Title: Pseudomonas aeruginosa FAD-binding PCMH-type domain-containing protein (PA0317)

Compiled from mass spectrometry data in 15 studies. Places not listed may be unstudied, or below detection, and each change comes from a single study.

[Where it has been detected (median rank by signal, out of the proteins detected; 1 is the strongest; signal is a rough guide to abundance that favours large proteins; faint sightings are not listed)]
- cultured cells (Pseudomonas aeruginosa with Pseudomonas phage WCHPA-P1)	no. 220 of 3400 (1 study)
- cultured cells (Pseudomonas aeruginosa with Pseudomonas phage phiKZ)	no. 260 of 3000 (2 studies, 250 to 280)
- cultured cells	no. 470 of 2800 (10 studies, middle half 430 to 590)
- intracellular in epithelial cells (Pseudomonas aeruginosa with Homo sapiens)	no. 860 of 4200 (1 study)

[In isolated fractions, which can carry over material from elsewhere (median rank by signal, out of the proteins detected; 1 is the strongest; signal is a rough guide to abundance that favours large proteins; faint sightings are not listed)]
- cultured cells, extracellular vesicles	no. 350 of 1800 (1 study)
- cultured cells, soluble fraction	no. 400 of 2200 (1 study)
- cultured cells, cell surface	no. 270 of 930 (1 study)

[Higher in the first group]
- oxaborole-resistant mutant 5 vs wild type [Pseudomonas aeruginosa cultured in LB medium to early stationary phase]: 1.9-fold (n=4)
- oxaborole-resistant mutant 7 vs wild type [Pseudomonas aeruginosa cultured in LB medium to early stationary phase]: 1.6-fold (n=4)
- oxaborole-resistant mutant 10 vs wild type [Pseudomonas aeruginosa cultured in LB medium to early stationary phase]: 1.7-fold (n=4)
- oxaborole-resistant mutant 11 vs wild type [Pseudomonas aeruginosa cultured in LB medium to early stationary phase]: 1.9-fold (n=4)

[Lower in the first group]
- carbenicillin (4 h) vs untreated 4 h control [Pseudomonas aeruginosa clinical isolate LESB58 grown in cation-adjusted Mueller-Hinton broth]: 1.5-fold (n=4)